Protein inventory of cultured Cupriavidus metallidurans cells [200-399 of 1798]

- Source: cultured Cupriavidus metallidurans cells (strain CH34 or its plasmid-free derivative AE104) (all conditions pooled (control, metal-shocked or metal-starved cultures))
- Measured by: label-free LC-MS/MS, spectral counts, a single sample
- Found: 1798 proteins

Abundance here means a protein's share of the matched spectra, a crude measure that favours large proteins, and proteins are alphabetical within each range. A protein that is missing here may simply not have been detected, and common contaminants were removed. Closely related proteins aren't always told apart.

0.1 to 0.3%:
- Acetylornithine aminotransferase (argD)
- Arginine--tRNA ligase (argS)
- Acetyl-CoA acetyltransferase (atoB)
- ATP synthase epsilon chain (atpC)
- Adenosylmethionine-8-amino-7-oxononanoate aminotransferase (bioA)
- sulfate adenylyltransferase (cysN)
- Electron transfer flavoprotein-ubiquinone oxidoreductase (etfD)
- Enoyl-[acyl-carrier-protein] reductase (fabI)
- Dihydrofolate synthase/folylpolyglutamate synthase (folC)
- Glutamine--tRNA ligase (glnS)
- Glycine--tRNA ligase beta subunit (glyS)
- Chaperone protein HtpG (htpG)
- Aminopeptidase N (pepN)
- Response regulaotr, CheY family belongs to the phcBSRQ operon that regulates phcA (phcQ)
- Phenylalanine--tRNA ligase alpha subunit (pheS)
- Ribose-phosphate pyrophosphokinase (prs)
- Phosphoribosylamine--glycine ligase (purD)
- Phosphoribosylformylglycinamidine cyclo-ligase (purM)
- Transcription termination factor Rho (rho)
- Substrate-binding region of ABC-type glycine betaine transport system: QATfamily (Rmet_0800)
- ABC-type tungstate transport system, permease component (Rmet_0895)
- ATPase, AAA family (Rmet_0986)
- Hydrolase, alpha/beta fold family (Rmet_1157)
- Glutamate carboxypeptidase, metallopeptidase (Rmet_4870)
- Ribonuclease E (rne)
- Large ribosomal subunit protein uL16 (rplP)
- Chaperone SurA (surA)
- Threonine synthase (thrC)
- ABC-type transporter, auxilary periplasmic component involved in toluene tolerance (ttg2D)
- Universal stress protein, UspA family (uspA8)
- Polyprenyl-pyrophosphate binding protein (yceI)
- RNA-binding transcription accessory protein (yhgF)

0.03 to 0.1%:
- Acetyl-coenzyme A carboxylase carboxyl transferase subunit alpha (accA)
- Malate synthase (aceB)
- Acetyltransferase component of pyruvate dehydrogenase complex (aceF)
- aconitate hydratase (acnA1)
- Acetyl-coenzyme A synthetase (acsA)
- Beta-lactamase (ampC)
- Argininosuccinate synthase (argG)
- Chorismate synthase (aroC)
- ATP synthase gamma chain (atpG)
- Large ribosomal subunit assembly factor BipA (bipA)
- Acetyl-CoA acetyltransferase (bktB)
- Fructose-1,6-bisphosphate aldolase (cbbA3)
- Transketolase (cbbT2)
- ATPase and specificity subunit of ClpA-ClpP ATP-dependent serine protease, chaperone activity (clpA)
- ATP-dependent Clp protease proteolytic subunit (clpP)
- Cytidylate kinase (cmk)
- Phosphopantetheine adenylyltransferase (coaD)
- Carbon-monoxide dehydrogenase, large subunt (coxL)
- Cyanophycin synthetase (cphA1)
- Phosphomannomutase (cpsG)
- 4-hydroxy-tetrahydrodipicolinate reductase (dapB)
- 2,3,4,5-tetrahydropyridine-2,6-dicarboxylate N-succinyltransferase (dapD)
- D-alanine--D-alanine ligase (ddl)
- GTPase Der (der)
- Beta sliding clamp (dnaN)
- Glutathione-binding protein GsiB (dppA1b)
- 2-dehydro-3-deoxy-phosphogluconate aldolase (eda)
- Phosphogluconate dehydratase (edd)
- Phosphogluconate dehydratase (edd1)
- Long-chain-fatty-acid-CoA ligase (Acyl-CoA synthetase (AMP-forming)/AMP-acid ligase II) (fadD)
- Fructose-1,6-bisphosphatase class 1 1 (fbp1)
- Methionyl-tRNA formyltransferase (fmt)
- S-(hydroxymethyl)glutathione dehydrogenase (frmA)
- Cell division protein FtsA (ftsA)
- Tartronate semialdehyde reductase (garR)
- Glycine dehydrogenase (decarboxylating) (gcvP)
- Bifunctional protein GlmU (glmU)
- Regulatory protein P-II for glutamine synthetase (glnB)
- Glutamate--tRNA ligase (gltX)
- Guanylate kinase (gmk)
- Transcription elongation factor GreA (greA)
- Glutathione synthetase (gshB)
- Glutathione S-transferase enzyme with thioredoxin-like domain protein (gst)
- DNA gyrase subunit B (gyrB)
- Delta-aminolevulinic acid dehydratase (hemB)
- Porphobilinogen deaminase (hemC)
- Oxygen-dependent coproporphyrinogen-III oxidase (hemF)
- Histidinol-phosphate aminotransferase (hisC)
- ATP phosphoribosyltransferase regulatory subunit (hisZ)
- Chaperone protein HscA homolog (hscA)
- N-Formylglutamate amidohydrolase (hutG1)
- Isocitrate dehydrogenase (icd)
- Isoleucine--tRNA ligase (ileS)
- Branched-chain-amino-acid aminotransferase (ilvE)
- Acetolactate synthase small subunit (ilvH)
- Isoquinoline 1-oxidoreductase subunit beta (iorB)
- Geranyltranstransferase (ispA)
- Octaprenyl diphosphate synthase (ispB)
- 2-C-methyl-D-erythritol 2,4-cyclodiphosphate synthase (ispF)
- 4-hydroxy-3-methylbut-2-en-1-yl diphosphate synthase (flavodoxin) (ispG)
- 2-Keto-3-deoxygluconate kinase (kdgK)
- 2-dehydro-3-deoxyphosphooctonate aldolase (kdsA)
- 3-isopropylmalate dehydrogenase (leuB)
- Methionine aminopeptidase (map)
- O-succinylhomoserine sulfhydrylase (metB)
- Cystathionine beta-lyase, PLP-dependent (metC)
- Methionine--tRNA ligase (metG)
- Septum site-determining protein MinD (minD)
- methylmalonate-semialdehyde dehydrogenase (CoA acylating) (mmsA)
- Aldo/keto oxidoreductase, NADP-binding (mocA)
- Iron-sulfur cluster carrier protein (mrp)
- UDP-N-acetylglucosamine 1-carboxyvinyltransferase (murA)
- UDP-N-acetylmuramoylalanine--D-glutamate ligase (murD)
- UDP-N-acetylmuramoyl-L-alanyl-D-glutamate--2,6-diaminopimelate ligase (murE)
- UDP-N-acetylmuramoyl-tripeptide--D-alanyl-D-alanine ligase (murF)
- L-aspartate oxidase (nadB)
- NADH-quinone oxidoreductase subunit F (nuoF)
- GTPase Obg (obg)
- Pyridoxine/pyridoxamine 5'-phosphate oxidase (pdxH)
- phosphoenolpyruvate mutase (pepM)
- Xaa-Pro aminopeptidase (pepP)
- Transcriptional regulator of Polyhydroxyalkanoate synthesis (Repressor) (phaR)
- Bifunctional chorismate mutase/prephenate dehydratase (pheA)
- Inorganic pyrophosphatase (ppa)
- Periplasmic chaperone PpiD (ppiD)
- Citrate synthase (prpC)
- Peptidyl-tRNA hydrolase (pth)
- Adenylosuccinate synthetase (purA)
- Amidophosphoribosyltransferase (purF)
- N5-carboxyaminoimidazole ribonucleotide synthase (purK)
- Dihydroorotase (pyrC)
- CTP synthase (pyrG)
- Dihydroorotase (DHOase) (pyrX)
- S-adenosylmethionine:tRNA ribosyltransferase-isomerase (queA)
- dTDP-4-dehydrorhamnose reductase (rfbD)
- DEAD-box ATP-dependent RNA helicase RhpA (rhlE)
- 6,7-dimethyl-8-ribityllumazine synthase (ribH)
- Ribosomal protein uS12 methylthiotransferase RimO (rimO)
- Ribosome maturation factor RimP (rimP)
- 2-hydroxychromene-2-carboxylate isomerase (Rmet_0109)
- Polyphosphate kinase-2-related domain-containing protein (Rmet_0152)
- Pirin family protein (Rmet_0273)
- Peptidase M16-like protein (Zn-dependent peptidase) (Rmet_0282)
- Ysc84 actin-binding domain-containing protein (Rmet_0421)
- Amino-acid-binding periplasmic abc transporter protein (Rmet_0690)
- DUF2059 domain-containing protein (Rmet_0714)
- 3-methylmercaptopropionyl-CoA dehydrogenase (Rmet_0739)
- ABC-type transporter, periplasmic component: HAAT family (Rmet_0920)
- Zinc-binding dehydrogenase superfamily (Quinone oxidoreductase, NADPH dependent) (Rmet_0924)
- Acyl-CoA dehydrogenase (Rmet_0944)
- Short-chain alcohol dehydrogenases SDR (Rmet_1035)
- Acetyl transferase protein (Rmet_1168)
- Oxidoreductase/alcolhol dehydrogenase (Rmet_1849)
- Transcriptional regulator (ScpB/YpuH-like) (Rmet_2035)
- DUF2863 family protein (Rmet_2494)
- Endoribonuclease L-PSP (Protein synthesis inhibitor) (Rmet_2512)
- Carboxymethylenebutenolidase (Dienelactone hydrolase) (Rmet_2622)
- Antioxidant protein LsfA (Rmet_2654)
- Ferredoxin:Oxidoreductase FAD/NAD(P)-binding:Oxidoreductase FAD-binding region (Rmet_2861)
- Uncharacterized YceI-like periplasmic protein (Rmet_2954)
- 2-hydroxychromene-2-carboxylate isomerase (Rmet_2968)
- Exoribonuclease II (RNB)-family protein (Rmet_3056)
- Molybdopterin oxidoreductase (Rmet_3151)
- 4-hydroxy-tetrahydrodipicolinate reductase (Rmet_3210)
- Dienelactone hydrolase (Carboxymethylenebutenolidase) (Rmet_3321)
- Acetylornithine deacetylase/succinyl-diaminopimelate desuccinylase related protein (Rmet_3442)
- ABC-type transporter, periplasmic component (Branched-chain amino acid transport) (Rmet_3488)
- Two-component system response regulator(CheY-like receiver) (Rmet_3559)
- LysM domain-containing protein (Rmet_3566)
- UPF0502 protein Rmet_3697 (Rmet_3697)
- L,D-TPase catalytic domain-containing protein (Rmet_3815)
- Short-chain dehydrogenase (Rmet_3902)
- Endoribonuclease L-PSP (Rmet_4773)
- UDP-glucuronate decarboxylase U (Rmet_4827)
- Peptidase M20 dimerisation domain-containing protein (Rmet_4890)
- Branched-chain amino acid ABC transporter, periplasmic component (Rmet_5877)
- Ribonuclease G (rng)
- Ribonuclease R (rnr)
- Large ribosomal subunit protein uL2 (rplB)
- Large ribosomal subunit protein uL11 (rplK)
- Large ribosomal subunit protein bL12 (rplL)
- Large ribosomal subunit protein uL13 (rplM)
- Large ribosomal subunit protein uL15 (rplO)
- Large ribosomal subunit protein bL17 (rplQ)
- Large ribosomal subunit protein bL21 (rplU)
- RNA polymerase sigma factor RpoD (rpoD1)
- Small ribosomal subunit protein uS5 (rpsE)
- Small ribosomal subunit protein uS8 (rpsH)
- Small ribosomal subunit protein bS21A (rpsU1)
- Anti-sigma factor, negative regulator of sigma24 activity (rseB)
- Phosphoserine aminotransferase (serC)
- SoxAX cytochrome complex subunit A (soxA)
- Sulfur/thiosulfate oxidation protein SoxB (soxB)
- Stringent starvation protein A (sspA)
- tRNA and rRNA cytosine-C5-methylase (sun1)
- Transaldolase (tal)
- Homoserine dehydrogenase (thrA)
- Threonine--tRNA ligase (thrS)
- Thymidylate synthase (thyA)
- Thioredoxin (trxA)
- Tyrosine aminotransferase, tyrosine-repressible, PLP-dependent (tyrB)
- Tyrosine--tRNA ligase (tyrS)
- UDP-glucose 6-dehydrogenase (ugd)
- Ribosome-binding ATPase YchF (ychF)
- ABC superfamily transporter subunit (Periplasmic-binding component) (yejA)
- Peptidase M48, Ste24p (yggG)
- Pyridoxal phosphate homeostasis protein (yggS)
- Cobalamin synthesis protein, P47K (Putative GTPase) (yjiA)